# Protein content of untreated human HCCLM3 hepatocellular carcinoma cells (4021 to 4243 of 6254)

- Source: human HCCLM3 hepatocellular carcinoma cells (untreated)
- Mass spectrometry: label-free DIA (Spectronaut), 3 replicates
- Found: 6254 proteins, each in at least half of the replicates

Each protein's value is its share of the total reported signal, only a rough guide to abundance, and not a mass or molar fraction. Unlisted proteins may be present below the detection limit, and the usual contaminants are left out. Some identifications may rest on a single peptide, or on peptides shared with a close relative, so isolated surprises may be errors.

| rank | symbol | name | abundance (ppm) |
| --- | --- | --- | --- |
| 4021 | IFRD2 | Interferon-related developmental regulator 2 | 16 |
| 4022 | POLR2I | DNA-directed RNA polymerase II subunit RPB9 | 16 |
| 4023 | SRXN1 | Sulfiredoxin-1 | 16 |
| 4024 | OTULIN | Ubiquitin thioesterase otulin | 16 |
| 4025 | YAP1 | Transcriptional coactivator YAP1 | 16 |
| 4026 | THEM4 | Acyl-coenzyme A thioesterase THEM4 | 16 |
| 4027 | RILPL1 | RILP-like protein 1 | 16 |
| 4028 | DDX55 | ATP-dependent RNA helicase DDX55 | 16 |
| 4029 | SHROOM1 | Protein Shroom1 | 16 |
| 4030 | MAGED1 | Melanoma-associated antigen D1 | 16 |
| 4031 | PHF5A | PHD finger-like domain-containing protein 5A | 16 |
| 4032 | TSSC4 | U5 small nuclear ribonucleoprotein TSSC4 | 16 |
| 4033 | GFM2 | Ribosome-releasing factor 2, mitochondrial | 16 |
| 4034 | RNF114 | E3 ubiquitin-protein ligase RNF114 | 16 |
| 4035 | GDE1 | Glycerophosphodiester phosphodiesterase 1 | 16 |
| 4036 | NAPEPLD | N-acyl-phosphatidylethanolamine-hydrolyzing phospholipase D | 16 |
| 4037 | TUBGCP2 | Gamma-tubulin complex component 2 | 16 |
| 4038 | RARS2 | Probable arginine--tRNA ligase, mitochondrial | 16 |
| 4039 | MPI | Mannose-6-phosphate isomerase | 16 |
| 4040 | IST1 | IST1 homolog | 16 |
| 4041 | STAMBPL1 | AMSH-like protease | 16 |
| 4042 | GATB | Glutamyl-tRNA(Gln) amidotransferase subunit B, mitochondrial | 16 |
| 4043 | STBD1 | Starch-binding domain-containing protein 1 | 16 |
| 4044 | MTPAP | Poly(A) RNA polymerase, mitochondrial | 16 |
| 4045 | GALNT10 | Polypeptide N-acetylgalactosaminyltransferase 10 | 16 |
| 4046 | WDR26 | WD repeat-containing protein 26 | 16 |
| 4047 | ZZEF1 | Zinc finger ZZ-type and EF-hand domain-containing protein 1 | 16 |
| 4048 | RLIG1 | RNA ligase 1 | 16 |
| 4049 | KRT7 | Keratin, type II cytoskeletal 7 | 16 |
| 4050 | MGMT | Methylated-DNA--protein-cysteine methyltransferase | 16 |
| 4051 | FKBP11 | Peptidyl-prolyl cis-trans isomerase FKBP11 | 16 |
| 4052 | COPRS | Coordinator of PRMT5 and differentiation stimulator | 16 |
| 4053 | PRORP | Mitochondrial ribonuclease P catalytic subunit | 16 |
| 4054 | EZH2 | Histone-lysine N-methyltransferase EZH2 | 16 |
| 4055 | PI4K2A | Phosphatidylinositol 4-kinase type 2-alpha | 16 |
| 4056 | TAB1 | TGF-beta-activated kinase 1 and MAP3K7-binding protein 1 | 16 |
| 4057 | COL18A1 | Collagen alpha-1(XVIII) chain | 16 |
| 4058 | OTUD4 | OTU domain-containing protein 4 | 16 |
| 4059 | RPIA | Ribose-5-phosphate isomerase | 16 |
| 4060 | DUSP12 | Dual specificity protein phosphatase 12 | 16 |
| 4061 | SMG9 | Nonsense-mediated mRNA decay factor SMG9 | 16 |
| 4062 | PPP1R11 | E3 ubiquitin-protein ligase PPP1R11 | 16 |
| 4063 | TRMU | Mitochondrial tRNA-specific 2-thiouridylase 1 | 16 |
| 4064 | AP4M1 | AP-4 complex subunit mu-1 | 16 |
| 4065 | MICAL2 | [F-actin]-monooxygenase MICAL2 | 16 |
| 4066 | H2AC11/H2AC7/H2AC20/… | Histone H2A type 1 | 16 |
| 4067 | GOLGA5 | Golgin subfamily A member 5 | 16 |
| 4068 | MVK | Mevalonate kinase | 16 |
| 4069 | ABTB2 | Ankyrin repeat and BTB/POZ domain-containing protein 2 | 16 |
| 4070 | ZNF638 | Zinc finger protein 638 | 16 |
| 4071 | CRYZL1 | Quinone oxidoreductase-like protein 1 | 16 |
| 4072 | EIF2D | Eukaryotic translation initiation factor 2D | 16 |
| 4073 | ITPRID2 | Protein ITPRID2 | 16 |
| 4074 | CORO7 | Coronin-7 | 16 |
| 4075 | GGA3 | ADP-ribosylation factor-binding protein GGA3 | 16 |
| 4076 | TCAF1 | TRPM8 channel-associated factor 1 | 16 |
| 4077 | SGK2 | Serine/threonine-protein kinase Sgk2 | 16 |
| 4078 | GIT1 | ARF GTPase-activating protein GIT1 | 16 |
| 4079 | MRPS24 | Small ribosomal subunit protein uS3m | 16 |
| 4080 | SETDB1 | Histone-lysine N-methyltransferase SETDB1 | 16 |
| 4081 | PRKCI | Protein kinase C iota type | 16 |
| 4082 | DHX33 | ATP-dependent RNA helicase DHX33 | 16 |
| 4083 | ORC5 | Origin recognition complex subunit 5 | 16 |
| 4084 | NMNAT1 | Nicotinamide/nicotinic acid mononucleotide adenylyltransferase 1 | 16 |
| 4085 | SAMD4B | Protein Smaug homolog 2 | 16 |
| 4086 | AKAP13 | A-kinase anchor protein 13 | 16 |
| 4087 | ATP2B3 | Plasma membrane calcium-transporting ATPase 3 | 16 |
| 4088 | DIMT1 | Dimethyladenosine transferase | 16 |
| 4089 | CETN2 | Centrin-2 | 16 |
| 4090 | UBR7 | Putative E3 ubiquitin-protein ligase UBR7 | 16 |
| 4091 | RMC1 | Regulator of MON1-CCZ1 complex | 16 |
| 4092 | DHX32 | Putative pre-mRNA-splicing factor ATP-dependent RNA helicase DHX32 | 16 |
| 4093 | ZNF598 | E3 ubiquitin-protein ligase ZNF598 | 16 |
| 4094 | SCPEP1 | Retinoid-inducible serine carboxypeptidase | 16 |
| 4095 | MARK1 | Serine/threonine-protein kinase MARK1 | 16 |
| 4096 | DOCK11 | Dedicator of cytokinesis protein 11 | 16 |
| 4097 | LRRC8A | Volume-regulated anion channel subunit LRRC8A | 16 |
| 4098 | PLRG1 | Pleiotropic regulator 1 | 16 |
| 4099 | MIGA2 | Mitoguardin 2 | 16 |
| 4100 | RBMX2 | RNA-binding motif protein, X-linked 2 | 16 |
| 4101 | SMIM26 | Small integral membrane protein 26 | 16 |
| 4102 | PLAAT3 | Phospholipase A and acyltransferase 3 | 16 |
| 4103 | PLPP1 | Phospholipid phosphatase 1 | 16 |
| 4104 | GPATCH4 | G patch domain-containing protein 4 | 16 |
| 4105 | FBXO7 | F-box only protein 7 | 16 |
| 4106 | LGMN | Legumain | 16 |
| 4107 | SLC39A14 | Metal cation symporter ZIP14 | 16 |
| 4108 | VCAM1 | Vascular cell adhesion protein 1 | 16 |
| 4109 | DAGLB | Diacylglycerol lipase-beta | 16 |
| 4110 | MLH1 | DNA mismatch repair protein Mlh1 | 16 |
| 4111 | SEC24A | Protein transport protein Sec24A | 16 |
| 4112 | ABHD17B | Alpha/beta hydrolase domain-containing protein 17B | 16 |
| 4113 | NUB1 | NEDD8 ultimate buster 1 | 16 |
| 4114 | ZKSCAN1 | Zinc finger protein with KRAB and SCAN domains 1 | 16 |
| 4115 | NUMB | Protein numb homolog | 16 |
| 4116 | UAP1 | UDP-N-acetylhexosamine pyrophosphorylase | 16 |
| 4117 | FDX1 | Adrenodoxin, mitochondrial | 16 |
| 4118 | CLP1 | Polyribonucleotide 5'-hydroxyl-kinase Clp1 | 16 |
| 4119 | PDF | Peptide deformylase, mitochondrial | 16 |
| 4120 | NCKIPSD | NCK-interacting protein with SH3 domain | 16 |
| 4121 | METTL14 | N(6)-adenosine-methyltransferase non-catalytic subunit METTL14 | 16 |
| 4122 | STX8 | Syntaxin-8 | 16 |
| 4123 | BTAF1 | TATA-binding protein-associated factor 172 | 16 |
| 4124 | SMAD1 | Mothers against decapentaplegic homolog 1 | 16 |
| 4125 | PHC2 | Polyhomeotic-like protein 2 | 16 |
| 4126 | ECSIT | Evolutionarily conserved signaling intermediate in Toll pathway, mitochondrial | 15 |
| 4127 | DENND6A | Protein DENND6A | 15 |
| 4128 | MINPP1 | Multiple inositol polyphosphate phosphatase 1 | 15 |
| 4129 | GRAMD4 | GRAM domain-containing protein 4 | 15 |
| 4130 | NEK7 | Serine/threonine-protein kinase Nek7 | 15 |
| 4131 | SPTLC3 | Serine palmitoyltransferase 3 | 15 |
| 4132 | ABCB10 | ATP-binding cassette sub-family B member 10, mitochondrial | 15 |
| 4133 | LDAH | Lipid droplet-associated hydrolase | 15 |
| 4134 | PATL1 | Protein PAT1 homolog 1 | 15 |
| 4135 | VAMP8 | Vesicle-associated membrane protein 8 | 15 |
| 4136 | FCGRT | IgG receptor FcRn large subunit p51 | 15 |
| 4137 | TAF2 | Transcription initiation factor TFIID subunit 2 | 15 |
| 4138 | XPR1 | Solute carrier family 53 member 1 | 15 |
| 4139 | MAVS | Mitochondrial antiviral-signaling protein | 15 |
| 4140 | EHMT2 | Histone-lysine N-methyltransferase EHMT2 | 15 |
| 4141 | ARL6IP6 | ADP-ribosylation factor-like protein 6-interacting protein 6 | 15 |
| 4142 | CDK6 | Cyclin-dependent kinase 6 | 15 |
| 4143 | DYNLT3 | Dynein light chain Tctex-type 3 | 15 |
| 4144 | C12orf57 | Protein C10 | 15 |
| 4145 | FBLIM1 | Filamin-binding LIM protein 1 | 15 |
| 4146 | MED1 | Mediator of RNA polymerase II transcription subunit 1 | 15 |
| 4147 | LBH | Protein LBH | 15 |
| 4148 | CNOT7 | CCR4-NOT transcription complex subunit 7 | 15 |
| 4149 | TMEM106C | Transmembrane protein 106C | 15 |
| 4150 | WAPL | Wings apart-like protein homolog | 15 |
| 4151 | DOP1B | Protein DOP1B | 15 |
| 4152 | F8A1 | 40-kDa huntingtin-associated protein | 15 |
| 4153 | STX10 | Syntaxin-10 | 15 |
| 4154 | BUB1B | Mitotic checkpoint serine/threonine-protein kinase BUB1 beta | 15 |
| 4155 | APBA1 | Amyloid-beta A4 precursor protein-binding family A member 1 | 15 |
| 4156 | DHX38 | Pre-mRNA-splicing factor ATP-dependent RNA helicase PRP16 | 15 |
| 4157 | FKBP14 | Peptidyl-prolyl cis-trans isomerase FKBP14 | 15 |
| 4158 | PHF8 | Histone lysine demethylase PHF8 | 15 |
| 4159 | CCDC97 | Coiled-coil domain-containing protein 97 | 15 |
| 4160 | UBE2T | Ubiquitin-conjugating enzyme E2 T | 15 |
| 4161 | TTC3 | E3 ubiquitin-protein ligase TTC3 | 15 |
| 4162 | BSCL2 | Seipin | 15 |
| 4163 | PRRC2C | Protein PRRC2C | 15 |
| 4164 | NOM1 | Nucleolar MIF4G domain-containing protein 1 | 15 |
| 4165 | WDR46 | WD repeat-containing protein 46 | 15 |
| 4166 | IFNGR1 | Interferon gamma receptor 1 | 15 |
| 4167 | RHBDF2 | Inactive rhomboid protein 2 | 15 |
| 4168 | GSDME | Gasdermin-E | 15 |
| 4169 | ERBIN | Erbin | 15 |
| 4170 | GCHFR | GTP cyclohydrolase 1 feedback regulatory protein | 15 |
| 4171 | NFYC | Nuclear transcription factor Y subunit gamma | 15 |
| 4172 | YLPM1 | YLP motif-containing protein 1 | 15 |
| 4173 | COX15 | Heme A synthase COX15 | 15 |
| 4174 | GRK2 | Beta-adrenergic receptor kinase 1 | 15 |
| 4175 | ARMT1 | Damage-control phosphatase ARMT1 | 15 |
| 4176 | ZDHHC6 | Palmitoyltransferase ZDHHC6 | 15 |
| 4177 | PFDN1 | Prefoldin subunit 1 | 15 |
| 4178 | DUSP23 | Dual specificity protein phosphatase 23 | 15 |
| 4179 | GPN3 | GPN-loop GTPase 3 | 15 |
| 4180 | B4GALT1 | Beta-1,4-galactosyltransferase 1 | 15 |
| 4181 | EXOC6B | Exocyst complex component 6B | 15 |
| 4182 | ZNF384 | Zinc finger protein 384 | 15 |
| 4183 | TBC1D20 | TBC1 domain family member 20 | 15 |
| 4184 | IRF2BPL | Probable E3 ubiquitin-protein ligase IRF2BPL | 15 |
| 4185 | DIAPH2 | Protein diaphanous homolog 2 | 15 |
| 4186 | CHD9/CHD7 | Chromodomain-helicase-DNA-binding protein 9 | 15 |
| 4187 | SUPT7L | STAGA complex 65 subunit gamma | 15 |
| 4188 | INTS2 | Integrator complex subunit 2 | 15 |
| 4189 | BRD4 | Bromodomain-containing protein 4 | 15 |
| 4190 | HNMT | Histamine N-methyltransferase | 15 |
| 4191 | NHEJ1 | Non-homologous end-joining factor 1 | 15 |
| 4192 | DDX56 | Probable ATP-dependent RNA helicase DDX56 | 15 |
| 4193 | TSC1 | Hamartin | 15 |
| 4194 | RBMXL1 | RNA binding motif protein, X-linked-like-1 | 15 |
| 4195 | TSPAN7 | Tetraspanin-7 | 15 |
| 4196 | CYBC1 | Cytochrome b-245 chaperone 1 | 15 |
| 4197 | NR0B1 | Nuclear receptor subfamily 0 group B member 1 | 15 |
| 4198 | PEX10 | Peroxisome biogenesis factor 10 | 15 |
| 4199 | CDK16 | Cyclin-dependent kinase 16 | 15 |
| 4200 | SEC24B | Protein transport protein Sec24B | 15 |
| 4201 | CORO2A | Coronin-2A | 15 |
| 4202 | PKN1 | Serine/threonine-protein kinase N1 | 15 |
| 4203 | C6orf120 | UPF0669 protein C6orf120 | 15 |
| 4204 | PHLDA1 | Pleckstrin homology-like domain family A member 1 | 15 |
| 4205 | PYROXD1 | Pyridine nucleotide-disulfide oxidoreductase domain-containing protein 1 | 15 |
| 4206 | CDC23 | Cell division cycle protein 23 homolog | 15 |
| 4207 | CALD1 | Caldesmon | 15 |
| 4208 | RBBP9 | Serine hydrolase RBBP9 | 15 |
| 4209 | BCAS1 | Breast carcinoma-amplified sequence 1 | 15 |
| 4210 | MOCS3 | Adenylyltransferase and sulfurtransferase MOCS3 | 15 |
| 4211 | ATXN2 | Ataxin-2 | 15 |
| 4212 | RIN1 | Ras and Rab interactor 1 | 15 |
| 4213 | MORF4L1 | Mortality factor 4-like protein 1 | 15 |
| 4214 | RAB29 | Ras-related protein Rab-7L1 | 15 |
| 4215 | EXOG | Nuclease EXOG, mitochondrial | 15 |
| 4216 | PODXL | Podocalyxin | 15 |
| 4217 | KDELR3 | ER lumen protein-retaining receptor 3 | 15 |
| 4218 | UPF3B | Regulator of nonsense transcripts 3B | 15 |
| 4219 | HBS1L | HBS1-like protein | 15 |
| 4220 | OGFOD3 | 2-oxoglutarate and iron-dependent oxygenase domain-containing protein 3 | 15 |
| 4221 | CYB5R4 | Cytochrome b5 reductase 4 | 15 |
| 4222 | MMADHC | Cobalamin trafficking protein CblD | 15 |
| 4223 | ZNF593 | Zinc finger protein 593 | 15 |
| 4224 | PLA2G4A | Cytosolic phospholipase A2 | 15 |
| 4225 | LTBR | Tumor necrosis factor receptor superfamily member 3 | 15 |
| 4226 | GGPS1 | Geranylgeranyl pyrophosphate synthase | 15 |
| 4227 | PPM1H | Protein phosphatase 1H | 15 |
| 4228 | NDUFAF4 | NADH dehydrogenase [ubiquinone] 1 alpha subcomplex assembly factor 4 | 15 |
| 4229 | KRI1 | Protein KRI1 homolog | 15 |
| 4230 | AXL | Tyrosine-protein kinase receptor UFO | 15 |
| 4231 | ENDOG | Endonuclease G, mitochondrial | 15 |
| 4232 | CLGN | Calmegin | 15 |
| 4233 | DNAJB14 | DnaJ homolog subfamily B member 14 | 15 |
| 4234 | AGMAT | Guanidino acid hydrolase, mitochondrial | 15 |
| 4235 | GATAD2B | Transcriptional repressor p66-beta | 15 |
| 4236 | BAG3 | BAG family molecular chaperone regulator 3 | 15 |
| 4237 | DUS2 | tRNA-dihydrouridine(20) synthase [NAD(P)+]-like | 14 |
| 4238 | CRLF3 | Cytokine receptor-like factor 3 | 14 |
| 4239 | MMAA | Methylmalonic aciduria type A protein, mitochondrial | 14 |
| 4240 | PDP1 | [Pyruvate dehydrogenase [acetyl-transferring]]-phosphatase 1, mitochondrial | 14 |
| 4241 | HLCS | Biotin--protein ligase | 14 |
| 4242 | ERCC3 | General transcription and DNA repair factor IIH helicase/translocase subunit XPB | 14 |
| 4243 | CD81 | CD81 antigen | 14 |